## Haloferax volcanii dapA 4-hydroxy-tetrahydrodipicolinate synthase

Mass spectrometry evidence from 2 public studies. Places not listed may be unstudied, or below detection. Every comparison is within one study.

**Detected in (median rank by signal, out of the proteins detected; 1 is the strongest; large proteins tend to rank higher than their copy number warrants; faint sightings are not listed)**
- cultured cells — no. 570 of 2200 (1 study)

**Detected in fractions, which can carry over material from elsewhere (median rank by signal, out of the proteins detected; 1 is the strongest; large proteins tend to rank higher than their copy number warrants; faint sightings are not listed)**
- cultured cells, soluble fraction — no. 370 of 2200 (1 study)
- cultured cells, membranes — no. 530 of 2200 (1 study)